== COX6C (Cytochrome c oxidase subunit 6C), Sus scrofa ==

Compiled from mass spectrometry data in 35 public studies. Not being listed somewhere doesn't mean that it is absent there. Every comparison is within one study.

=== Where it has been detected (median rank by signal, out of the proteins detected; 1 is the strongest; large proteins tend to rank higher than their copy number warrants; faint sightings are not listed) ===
- heart — #57 of 2400 (1 study)
- heart left ventricle — #80 of 2400 (2 studies, 26 to 130)
- cecum — #120 of 3500 (1 study)
- right atrium — #140 of 5200 (1 study)
- left atrium — #150 of 5200 (1 study)
- proximal colon — #130 of 3500 (1 study)
- right ventricle — #170 of 5000 (1 study)
- left ventricle — #170 of 5000 (1 study)
- ileum — #160 of 3300 (1 study)
- sperm — #120 of 1700 (1 study)
- distal colon — #220 of 3200 (1 study)
- caudate nucleus — #290 of 5100 (1 study)
- longissimus dorsi muscle — #300 of 5100 (1 study)
- pancreatic ductal organoids — #400 of 8300 (1 study)
- glomerulus — #180 of 1400 (1 study)
- stomach fundus — #250 of 2400 (1 study)
- pancreas — #450 of 6500 (2 studies, 310 to 580)
- liver — #360 of 3700 (2 studies, 170 to 540)
- duodenum — #420 of 3500 (1 study)
- sperm — #280 of 1500 (2 studies, 110 to 450)
- retina — #96 of 170 (1 study)
- jejunum — #440 of 3500 (1 study)
- cerebral cortex — #570 of 4600 (1 study)
- bladder urothelium — #200 of 490 (1 study)
- heart — #340 of 1400 (1 study)
- fermented sausage (Sus scrofa with Lactococcus lactis) — #510 of 1900 (1 study)
- kidney — #690 of 3300 (1 study)
- skeletal muscle — #650 of 1900 (2 studies, 320 to 970)
- stomach pylorus — #860 of 3000 (1 study)
- peripheral blood mononuclear cells — #840 of 2800 (1 study)
- vocal fold — #710 of 1600 (1 study)
- lung lower lobe — #1000 of 3200 (1 study)
- lung — #1200 of 4200 (2 studies, 840 to 1600)
- airway leukocytes — #910 of 2400 (1 study)
- lung upper lobe — #1100 of 2900 (1 study)
- anterior pituitary cells — #1800 of 6400 (1 study)
- breast — #1100 of 2200 (1 study)
- granulosa cells — #1600 of 3700 (2 studies, 1500 to 1700)
- IPEC-J2 cells (Sus scrofa with Salmonella enterica) — #1300 of 2100 (1 study)
- endometrium — #2200 of 5100 (1 study)

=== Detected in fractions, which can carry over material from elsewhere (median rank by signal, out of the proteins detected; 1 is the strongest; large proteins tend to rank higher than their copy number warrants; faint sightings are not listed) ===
- gastric parietal cells, stimulation-associated vesicles — #130 of 2400 (1 study)
- gastric parietal cells, tubulovesicles — #140 of 2400 (1 study)
- liver, microsomes — #51 of 240 (1 study)

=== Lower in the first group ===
- 6 months vs 0 months old, small-body Lijiang pigs [longissimus dorsi muscle of small-body Lijiang pigs]: 1.9-fold (n=3)